# hisB Imidazoleglycerol-phosphate dehydratase, Pseudomonas aeruginosa [Q9HU41]

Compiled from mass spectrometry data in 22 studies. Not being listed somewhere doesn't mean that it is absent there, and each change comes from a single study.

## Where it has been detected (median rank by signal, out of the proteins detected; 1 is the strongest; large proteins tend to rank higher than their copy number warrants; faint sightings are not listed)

• cultured cells	#840 of 2700 (18 studies, middle half 590 to 1000)
• pellicle biofilm	#720 of 1800 (1 study)
• intracellular in epithelial cells (Pseudomonas aeruginosa with Homo sapiens)	#1100 of 4200 (1 study)
• cultured cells (Pseudomonas aeruginosa with Pseudomonas phage WCHPA-P1)	#1100 of 3400 (1 study)
• cultured cells (Pseudomonas aeruginosa with Pseudomonas phage phiKZ)	#1100 of 3000 (2 studies, 910 to 1300)

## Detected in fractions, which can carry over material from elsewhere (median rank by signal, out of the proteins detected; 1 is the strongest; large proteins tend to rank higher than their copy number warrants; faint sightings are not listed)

• cultured cells, extracellular vesicles	#310 of 1500 (2 studies, 230 to 380)

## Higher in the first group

• oxaborole-resistant mutant 10 vs wild type, in Pseudomonas aeruginosa cultured in LB medium to early stationary phase: 1.5× (n=4)